**Pseudomonas putida glyA1 – Serine hydroxymethyltransferase 1 [Q88R12]**

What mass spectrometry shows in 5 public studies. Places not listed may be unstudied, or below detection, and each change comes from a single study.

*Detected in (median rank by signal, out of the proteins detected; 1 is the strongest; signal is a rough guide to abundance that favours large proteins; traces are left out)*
cultured cells [no. 1200 of 2600 (4 studies, 180 to 1400)]

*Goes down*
isoprenol vs no isoprenol [Pseudomonas putida KT2440 strain HGL0496 cultured in M9 glucose medium]: 4× (n=3)
isoprenol vs no isoprenol [Pseudomonas putida KT2440 strain HGL0500 cultured in M9 glucose medium]: 3.5× (n=3)